Title: Hippocampal phosphorylation sites in adult male mice 4 h after pilocarpine-induced status epilepticus versus mock treatment [1-195 of 2146]

Adult male C57BL/6N mice received pilocarpine, a muscarinic agonist that induces status epilepticus, and seizures were terminated after 40 min with diazepam. Mock-treated mice received saline instead of pilocarpine plus the same diazepam. Hippocampi were taken 4 h later, labelled with tandem mass tags, and phosphopeptides were enriched on titanium dioxide to measure individual phosphorylation sites.

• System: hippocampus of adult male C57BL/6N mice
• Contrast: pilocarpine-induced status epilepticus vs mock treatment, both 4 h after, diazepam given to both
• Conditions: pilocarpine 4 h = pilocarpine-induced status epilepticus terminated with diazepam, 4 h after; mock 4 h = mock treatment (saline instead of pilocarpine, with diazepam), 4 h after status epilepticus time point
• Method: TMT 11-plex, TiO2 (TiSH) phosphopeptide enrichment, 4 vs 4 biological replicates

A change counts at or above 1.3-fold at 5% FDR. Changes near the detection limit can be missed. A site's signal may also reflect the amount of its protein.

Of 21363 phosphorylation sites compared, 1268 were higher and 878 lower in “pilocarpine 4 h” than in “mock 4 h”.

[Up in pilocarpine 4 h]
symbol	residue	accession	description	fold
Uba2	S229	Q9Z1F9	SUMO-activating enzyme subunit 2	16x
Arglu1	S91	Q3UL36	Arginine and glutamate-rich protein 1	9.2x
Arglu1	S92	Q3UL36	Arginine and glutamate-rich protein 1	9.1x
Hmgn1	S7	P18608	Non-histone chromosomal protein HMG-14	7.9x
Vps72	T103	Q62481	Vacuolar protein sorting-associated protein 72 homolog	6.9x
Fos	S133	P01101	Protein c-Fos	6.7x
Kdm2b	S751	Q6P1G2	Lysine-specific demethylase 2B	6.1x
Cnksr2	Y434	Q80YA9	Connector enhancer of kinase suppressor of ras 2	5.9x
Anp32a	S17	O35381	Acidic leucine-rich nuclear phosphoprotein 32 family member A	5.6x
Ssrp1	S535 and/or S536	Q08943	FACT complex subunit SSRP1	5.6x
H1-3	S42	P43277	Histone H1.3	5.3x
Cenpv	S105	Q9CXS4	Centromere protein V	5.2x
Top1	S167	Q04750	DNA topoisomerase 1	5.1x
Eif5b	S591	Q05D44	Eukaryotic translation initiation factor 5B	5x
Atrx	S691	Q61687	Transcriptional regulator ATRX	4.9x
Mphosph8	S392	Q3TYA6	M-phase phosphoprotein 8	4.8x
Mecp2	S359	Q9Z2D6	Methyl-CpG-binding protein 2	4.7x
Ppig	S440	A2AR02	Peptidyl-prolyl cis-trans isomerase G	4.7x
Ogfod1	S400	Q3U0K8	Prolyl 3-hydroxylase OGFOD1	4.6x
Myef2	S39	Q8C854	Myelin expression factor 2	4.6x
Gtf2f1	S377	Q3THK3	General transcription factor IIF subunit 1	4.6x
Rbm15	S723	Q0VBL3	RNA-binding protein 15	4.4x
Ddx50	S112	Q99MJ9	ATP-dependent RNA helicase DDX50	4.3x
Cenpv	S18	Q9CXS4	Centromere protein V	4.1x
Elmo2	S96	Q8BHL5	Engulfment and cell motility protein 2	4.1x
Basp1	T49	Q91XV3	Brain acid soluble protein 1	4x
Trim33	S1134	Q99PP7	E3 ubiquitin-protein ligase TRIM33	4x
Fam169a	T358	Q5XG69	Soluble lamin-associated protein of 75 kDa	3.9x
Prpf38b	S511	Q80SY5	Pre-mRNA-splicing factor 38B	3.9x
Sf3b2	S330	Q3UJB0	Splicing factor 3B subunit 2	3.9x
H1-3	S37	P43277	Histone H1.3	3.9x
Sf3b2	S329	Q3UJB0	Splicing factor 3B subunit 2	3.8x
Mta1	S522	Q8K4B0	Metastasis-associated protein MTA1	3.8x
Fosl2	S19	P47930	Fos-related antigen 2	3.8x
Myef2	S38	Q8C854	Myelin expression factor 2	3.7x
Nsd1	S400	O88491	Histone-lysine N-methyltransferase	3.7x
Hnrnpc	S162	Q9Z204	Heterogeneous nuclear ribonucleoproteins C1/C2	3.7x
Ssb	S219	P32067	Lupus La protein homolog	3.7x
Riox1	S70	Q9JJF3	Ribosomal oxygenase 1	3.7x
Fos	S362	P01101	Protein c-Fos	3.7x
Hmgn3	S93	Q9DCB1	High mobility group nucleosome-binding domain-containing protein 3	3.7x
Rbm26	T620	Q6NZN0	RNA-binding protein 26	3.7x
Phf3	S510	B2RQG2	PHD finger protein 3	3.7x
Sf3b2	S326	Q3UJB0	Splicing factor 3B subunit 2	3.7x
Jun	S73	P05627	Transcription factor Jun	3.6x
Celf5	S31	D3Z4C5	CUGBP, Elav-like family member 5	3.6x
C2cd4b	S143	Q80XU5	C2 calcium-dependent domain containing 4B	3.6x
Dcaf5	S821	Q80T85	DDB1- and CUL4-associated factor 5	3.6x
Mecp2	S357	Q9Z2D6	Methyl-CpG-binding protein 2	3.5x
Pds5a	S1274	Q6A026	Sister chromatid cohesion protein PDS5 homolog A	3.5x
Dazap1	S3	Q9JII5	DAZ-associated protein 1	3.4x
Glyr1	S114	Q922P9	Putative oxidoreductase GLYR1	3.4x
Ctdspl2	S9	Q8BG15	CTD small phosphatase-like protein 2	3.4x
Dbn1	S241	Q9QXS6	Drebrin	3.4x
Nfil3	S301	O08750	Nuclear factor interleukin-3-regulated protein	3.4x
Ncbp1	S674	Q3UYV9	Nuclear cap-binding protein subunit 1	3.3x
Nop56	S554	Q9D6Z1	Nucleolar protein 56	3.3x
Gabrb1	S347	P50571	Gamma-aminobutyric acid receptor subunit beta-1	3.3x
Ddx46	S106	Q569Z5	Probable ATP-dependent RNA helicase DDX46	3.3x
Map2	S856	P20357	Microtubule-associated protein 2	3.3x
Ncbp1	S7	Q3UYV9	Nuclear cap-binding protein subunit 1	3.3x
Ccar2	S625	Q8VDP4	Cell cycle and apoptosis regulator protein 2	3.3x
Brd3	S280	Q8K2F0	Bromodomain-containing protein 3	3.2x
Acin1	S980	Q9JIX8	Apoptotic chromatin condensation inducer in the nucleus	3.2x
Sae1	S189	Q9R1T2	SUMO-activating enzyme subunit 1	3.2x
Plekha6	S1065	Q7TQG1	Pleckstrin homology domain-containing family A member 6	3.2x
Mybbp1a	S6	Q7TPV4	Myb-binding protein 1A	3.2x
Chd2	S1560	E9PZM4	Chromodomain-helicase-DNA-binding protein 2	3.2x
Basp1	S40	Q91XV3	Brain acid soluble protein 1	3.1x
Tcof1	S1191	O08784	Treacle protein	3.1x
Nes	S819	Q6P5H2	Nestin	3.1x
Mecp2	S421	Q9Z2D6	Methyl-CpG-binding protein 2	3.1x
Vwa5b1	S664	A9Z1V5	von Willebrand factor A domain-containing protein 5B1	3.1x
Mtcl3	S567	Q6NZL0	Microtubule cross-linking factor 3	3x
Psd	S283	Q5DTT2	PH and SEC7 domain-containing protein 1	3x
Hnrnpab	S260	Q99020	Heterogeneous nuclear ribonucleoprotein A/B	3x
Tp53bp1	S1104	P70399	TP53-binding protein 1	3x
Phip	S1315	Q8VDD9	PH-interacting protein	3x
Exoc6	S444	Q8R313	Exocyst complex component 6	3x
Hdgf	S172	P51859	Hepatoma-derived growth factor	2.9x
Phf14	S828	Q9D4H9	PHD finger protein 14	2.9x
Dock2	S1683	Q8C3J5	Dedicator of cytokinesis protein 2	2.9x
Thoc5	T328	Q8BKT7	THO complex subunit 5 homolog	2.9x
Mecp2	S424	Q9Z2D6	Methyl-CpG-binding protein 2	2.9x
Ptpra	S178	P18052	Receptor-type tyrosine-protein phosphatase	2.9x
Egr4	S337	Q9WUF2	Early growth response protein 4	2.9x
Mlc1	S183	Q8VHK5	Membrane protein MLC1	2.8x
Rsrc1	S167	Q9DBU6	Serine/Arginine-related protein 53	2.8x
Trrap	S1251	Q80YV3	Transformation/transcription domain-associated protein	2.8x
Chordc1	S139	Q9D1P4	Cysteine and histidine-rich domain-containing protein 1	2.8x
Hdgfl2	S450	Q3UMU9	Hepatoma-derived growth factor-related protein 2	2.8x
H1-4	S36	P43274	Histone H1.4	2.8x
Rps6	S235	P62754	Small ribosomal subunit protein eS6	2.7x
Ncoa6	S2047	Q9JL19	Nuclear receptor coactivator 6	2.7x
2410002F23Rik	T238	Q3TE80	RIKEN cDNA 2410002F23 gene	2.7x
Cpsf7	S197	Q8BTV2	Cleavage and polyadenylation specificity factor subunit 7	2.7x
Srsf11	S440	E9Q6E5	Serine and arginine-rich splicing factor 11	2.7x
Eprs1	T946	Q8CGC7	Bifunctional glutamate/proline--tRNA ligase	2.7x

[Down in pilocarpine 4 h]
gene	site	accession	description	fold
Fam117b	S88	Q3U3E2	Protein FAM117B	2.7x
Slu7	S514	Q8BHJ9	Pre-mRNA-splicing factor SLU7	2.6x
Pdcd4	S68	Q61823	Programmed cell death protein 4	2.6x
Pdcd4	T93	Q61823	Programmed cell death protein 4	2.5x
Aff4	S752 and/or S756	Q9ESC8	AF4/FMR2 family member 4	2.5x
Palm	S103	Q9Z0P4	Paralemmin-1	2.5x
Gprin1	S618	Q3UNH4	G protein-regulated inducer of neurite outgrowth 1	2.5x
Syn2	T432	Q64332	Synapsin-2	2.4x
Syn2	S438	Q64332	Synapsin-2	2.3x
Smpd3	T272	Q9JJY3	Sphingomyelin phosphodiesterase 3	2.3x
Hivep3	S930	A2A884	Transcription factor HIVEP3	2.3x
Hivep3	S488	A2A884	Transcription factor HIVEP3	2.3x
Pdcd4	S94	Q61823	Programmed cell death protein 4	2.2x
Zfp831	S493	A2ADM8	Zinc finger protein 831	2.2x
Phf20	S312	Q8BLG0	PHD finger protein 20	2.2x
Srrm2	S1400	Q8BTI8	Serine/arginine repetitive matrix protein 2	2.2x
Sin3a	S452	Q60520	Paired amphipathic helix protein Sin3a	2.2x
Eif4g1	S1081	Q6NZJ6	Eukaryotic translation initiation factor 4 gamma 1	2.2x
Ak5	S503	Q920P5	Adenylate kinase isoenzyme 5	2.1x
Magi2	S1016	Q9WVQ1	Membrane-associated guanylate kinase, WW and PDZ domain-containing protein 2	2.1x
Ppp1r13b	S564	Q62415	Apoptosis-stimulating of p53 protein 1	2.1x
Atrx	S586	Q61687	Transcriptional regulator ATRX	2.1x
Hivep2	S1490	Q3UHF7	Transcription factor HIVEP2	2.1x
Smpd3	S309	Q9JJY3	Sphingomyelin phosphodiesterase 3	2.1x
Lppr4	S302	A0A0G2JGY9	Lipid phosphate phosphatase-related protein type 4	2.1x
Neurod6	T56	P48986	Neurogenic differentiation factor 6	2.1x
Hk1	S561	P17710	Hexokinase	2.1x
Rock2	S1366	P70336	Rho-associated protein kinase	2.1x
Pea15	S104	Q62048	Astrocytic phosphoprotein PEA-15	2.1x
Syn2	S420	Q64332	Synapsin-2	2.1x
Gnaz	S27	O70443	Guanine nucleotide-binding protein G(z) subunit alpha	2x
Fam192a	S161	A0A1D5RLU2	Protein FAM192A	2x
Rbm15	S725	Q0VBL3	RNA-binding protein 15	2x
Gria1	S863	P23818	Glutamate receptor 1	2x
Enox1	S403	Q8BHR2	Ecto-NOX disulfide-thiol exchanger 1	2x
Eepd1	S102	Q3TGW2	Endonuclease/exonuclease/phosphatase family domain-containing protein 1	2x
Ints1	S1329	Q6P4S8	Integrator complex subunit 1	2x
Dgkd	S1215	E9PUQ8	Diacylglycerol kinase delta	2x
Htatsf1	S242	Q8BGC0	17S U2 SnRNP complex component HTATSF1	2x
Cbarp	S319	Q66L44	Voltage-dependent calcium channel beta subunit-associated regulatory protein	2x
Cracdl	S730	E9Q3M9	Capping protein inhibiting regulator of actin like	2x
Habp4	S220	Q9JKS5	Intracellular hyaluronan-binding protein 4	2x
Washc2	S1220	Q6PGL7	WASH complex subunit 2	2x
Jph3	S561	Q9ET77	Junctophilin-3	2x
Kif1a	T1551	P33173	Kinesin-like protein	2x
Sugp2	S1017	Q8CH09	SURP and G-patch domain-containing protein 2	2x
Cbarp	S463	Q66L44	Voltage-dependent calcium channel beta subunit-associated regulatory protein	2x
Gabrb2	S450	P63137	Gamma-aminobutyric acid receptor subunit beta-2	1.9x
Gprin1	S622	Q3UNH4	G protein-regulated inducer of neurite outgrowth 1	1.9x
Eif3c	T260	Q8R1B4	Eukaryotic translation initiation factor 3 subunit C	1.9x
Srrm2	S1508	Q8BTI8	Serine/arginine repetitive matrix protein 2	1.9x
Ank2	S898	Q8C8R3	Ankyrin-2	1.9x
Palm	S108	Q9Z0P4	Paralemmin-1	1.9x
Thrap3	T354	Q569Z6	Thyroid hormone receptor-associated protein 3	1.9x
Cdc5l	S273	Q6A068	Cell division cycle 5-like protein	1.9x
Ark2n	S176	Q8BH50	Protein ARK2N	1.9x
Map2	T1164	P20357	Microtubule-associated protein 2	1.9x
Hivep2	S1541	Q3UHF7	Transcription factor HIVEP2	1.9x
Irf2bp2	S440	E9Q1P8	Interferon regulatory factor 2-binding protein 2	1.9x
Srrm2	S1649	Q8BTI8	Serine/arginine repetitive matrix protein 2	1.9x
Jph3	T162	Q9ET77	Junctophilin-3	1.9x
Sparcl1	S353	P70663	SPARC-like protein 1	1.9x
Srrm2	S1650	Q8BTI8	Serine/arginine repetitive matrix protein 2	1.9x
Srsf12	S153	Q8C8K3	Serine/arginine-rich splicing factor 12	1.9x
Eef2k	S473	O08796	Eukaryotic elongation factor 2 kinase	1.9x
Zbtb20	T357	Q8K0L9	Zinc finger and BTB domain-containing protein 20	1.9x
Mapk8ip2	S249	Q9ERE9	C-Jun-amino-terminal kinase-interacting protein 2	1.9x
Phax	S155	Q9JJT9	Phosphorylated adapter RNA export protein	1.9x
Sptan1	S1186	P16546	Spectrin alpha chain, non-erythrocytic 1	1.9x
Rabgap1l	S490	A6H6A9	Rab GTPase-activating protein 1-like	1.9x
F8	Y1311	Q06194	Coagulation factor VIII	1.8x
Map2	S1161	P20357	Microtubule-associated protein 2	1.8x
Ylpm1	S809	Q9R0I7	YLP motif-containing protein 1	1.8x
Prrc2c	S290	Q3TLH4	Protein PRRC2C	1.8x
Ywhah	S25	P68510	14-3-3 protein eta	1.8x
Glyr1	S151	Q922P9	Putative oxidoreductase GLYR1	1.8x
Golm1	S319	Q91XA2	Golgi membrane protein 1	1.8x
Ppp1r18	S134	Q8BQ30	Phostensin	1.8x
Ahnak	S5629	E9Q616	AHNAK nucleoprotein	1.8x
Rgs14	S339	P97492	Regulator of G-protein signaling 14	1.8x
Cbx3	S95	P23198	Chromobox protein homolog 3	1.8x
Atxn2	S727	O70305	Ataxin-2	1.8x
Fam219a	S69	Q9D772	Protein FAM219A	1.8x
Hnrnpa0	S88	Q9CX86	Heterogeneous nuclear ribonucleoprotein A0	1.8x
Camkv	T457	Q3UHL1	CaM kinase-like vesicle-associated protein	1.8x
Hivep2	S2397	Q3UHF7	Transcription factor HIVEP2	1.8x
Fam169a	S376	Q5XG69	Soluble lamin-associated protein of 75 kDa	1.8x
Rsf1	S1286	E9PWW9	Remodeling and spacing factor 1	1.8x
Ash1l	S1678	Q99MY8	Histone-lysine N-methyltransferase ASH1L	1.8x
Gprin1	S620	Q3UNH4	G protein-regulated inducer of neurite outgrowth 1	1.8x
Arhgap21	S1704	Q6DFV3	Rho GTPase-activating protein 21	1.8x
Lzts1	S283	P60853	Leucine zipper putative tumor suppressor 1	1.8x
Mast4	S2041	Q811L6	Microtubule-associated serine/threonine-protein kinase 4	1.8x
Wdfy3	S3288	Q6VNB8	WD repeat and FYVE domain-containing protein 3	1.8x
Syngap1	S1129	F6SEU4	Ras/Rap GTPase-activating protein SynGAP	1.8x
Sparcl1	S170	P70663	SPARC-like protein 1	1.8x
Khdrbs1	S18	Q60749	KH domain-containing, RNA-binding, signal transduction-associated protein 1	1.8x

Many sites with increased phosphorylation lie on nuclear proteins involved in chromatin, transcription and RNA processing, such as Arglu1, Hmgn1, Atrx, Mecp2, Ppig and Rbm15, and on c-Fos S133. Sites with decreased phosphorylation include synaptic proteins such as synapsin-2, Magi2 and the NMDA receptor subunit Grin2a, as well as several sites on the translation repressor Pdcd4. Site levels are not adjusted for changes in the amount of the parent protein, so strongly induced proteins such as c-Fos may appear more phosphorylated partly because there is more protein.